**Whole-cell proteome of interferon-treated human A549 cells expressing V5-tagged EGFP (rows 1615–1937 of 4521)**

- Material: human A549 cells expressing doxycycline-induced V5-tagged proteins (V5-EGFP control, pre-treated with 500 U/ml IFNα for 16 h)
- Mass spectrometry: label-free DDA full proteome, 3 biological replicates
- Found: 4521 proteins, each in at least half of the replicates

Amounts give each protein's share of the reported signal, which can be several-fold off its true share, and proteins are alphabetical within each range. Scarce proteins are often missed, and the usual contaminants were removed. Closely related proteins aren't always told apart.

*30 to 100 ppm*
AARSD1; AASDHPPT; ABHD10; ABHD11; ABHD12; ACAA1; ACADSB; ACBD3; ACOT7; ACOT9; ACTL6A; ADA; ADPGK; AIP; AK3.
AKR7A2; ALG13; AP1B1; AP1G1; AP1M1; AP2A1; AP2A2; ARHGEF1; ARPC1A; ARPC5L; ATAD1; ATAD3A; ATG4B; ATP5MJ; ATP6V0C.
ATXN10; BAX; BCAS2; BCAT2; BIN1; BLMH; BNIP1; BRD4; BROX; BST2; CAMK2D; CAPG; CCDC86; CD151; CD38.
CD99L2; CDC5L; CHCHD2/CHCHD2P9; CHMP1A; CHMP1B; CHMP2B; CHMP3; CHP1; CHST14; CIAO1; CLPP; CMC1; CNN2; CNTN1; COLGALT1.
COMMD3; COPS5; COPS6; COPS8; COQ9; CPNE1; CPPED1; CPSF2; CPSF7; CSTF1; CSTF2T; CTNNA2; CYB5R1; CYP4F11; DAP3.
DCBLD2; DDRGK1; DDX23; DDX39A; DDX56; DMAC1; DNM2; DNMT1; DNPEP; DNPH1; DPM1; DPM3; EGLN1; EIF2A; EIF2B1.
ELAC2; ELOA; EMC2; ENSA; EPHA2; ESYT2; ETHE1; EXOSC6; EXOSC8; FAM120A; FAM162A; FAM3C; FBLL1; FECH; FKBP10.
FLII; FLOT1; GALE; GAR1; GDI1; GFUS; GIGYF2; GIPC1; GLRX5; GPD2; GPS1; GRIPAP1; GTF2F2; HAGH; HCFC1.
HDAC1; HDGFL2; HEXB; HKDC1; HMBS; HMGN4; HMOX2; HPCAL1/HPCA; HS1BP3; IGFBP4; IK; ILKAP; IMPA1; INA; IRGQ.
KIF11; KLC1; LAMA3; LARP4; LMO7; LPCAT1; LSM1; LXN; LYPLA2; MACROH2A2; MAP2K2; ME2; MIPEP; MPDU1; MPHOSPH10.
MPZL1; MRPL19; MRPL4; MRPL44; MRPS11; MRPS22; MRPS23; MRPS26; MRPS27; MRPS31; MRPS34; MRPS6; MRPS7; MRRF; MSH2.
MSI2; MT-ATP8; MTA2; MTHFS; MYBBP1A; MYO18A; NCAPD2; NCKAP1; NDRG1; NDUFA2; NDUFA7; NDUFAF2; NDUFAF4; NDUFB3; NDUFB6.
NDUFB9; NENF; NHP2; NIP7; NOB1; NOC2L; NOMO2/NOMO3; NT5C; NT5DC1; NUBP2; NUCB2; NUCKS1; NUP155; NUP43; NUP98.
NXF1; OGFR; OSBP; OSBPL9; OXSR1; PAF1; PAIP2; PAWR; PBDC1; PCLAF; PCYT1A; PDCD11; PDXDC1; PEA15; PFDN4.
PGP; PHRF1; PIP4K2C; PITPNA; PLOD2; PLPBP; PLRG1; PMPCA; PMVK; POLD1; POLDIP2; POLE3; POLR1C; PPID; PPIL1.
PPIL4; PPP1CC; PPP4R2; PQBP1; PROCR; PRPF4; PRPSAP1; PRRC2C; PTP4A2; PTPN11; PTPN12; RAB27B; RAB32; RAB35; RAB8A.
RABGAP1; RAD50; RAI14; RELA; RER1; ROCK2; RPE; RPRD1B; RPS6KA3; RSU1; RTN4RL2; SARS1; SCRIB; SDF2L1; SEC11A.
SEC23B; SEC23IP; SEPHS1; SERPINE1; SKIC8; SLC25A10; SLC7A11; SLK; SLTM; SMAP; SNW1; SPAG5; SPAG9; SRPK1; SRRM1.
SSR3; STAT2; STRN3; STT3A; SUCLA2; SYMPK; SYNJ2BP; TACC1; TACO1; TAP1; TBL2; TFAM; TGFBI; THOP1; THUMPD1.
TIAL1; TIMM44; TMEM41B; TRAPPC3; TRIP6; TRMT10C; TRMT6; TSFM; TSG101; TTC1; TUBG1/TUBG2; TXLNA; TXNDC9; TYMS; UBA6.
UBE2K; UBE2T; UBE2Z; UBQLN4; UBXN4; UCHL5; UCK2; UGGT1; USO1; USP10; USP7; VAMP3; VCAN; VPS28; VPS4A.
VPS4B; WDR12; XPNPEP1; XPO5; XPOT; ZC3H15; ZFR; ZMPSTE24.